**3-hydroxyacyl-CoA dehydrogenase (Rmet_0386), Cupriavidus metallidurans**

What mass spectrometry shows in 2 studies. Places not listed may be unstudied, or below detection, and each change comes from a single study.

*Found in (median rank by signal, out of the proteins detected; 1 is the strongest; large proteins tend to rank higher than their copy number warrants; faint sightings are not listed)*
• cultured cells — no. 490 of 1900 (2 studies, 350 to 620)

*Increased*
• copper ions (2 days) vs untreated [Cupriavidus metallidurans CH34 cells in mineral water]: 4x (n=3)
• copper ions (3 days) vs untreated [Cupriavidus metallidurans CH34 cells in mineral water]: 4.8x (n=3)
• copper ions (4 days) vs untreated [Cupriavidus metallidurans CH34 cells in mineral water]: 3.5x (n=3)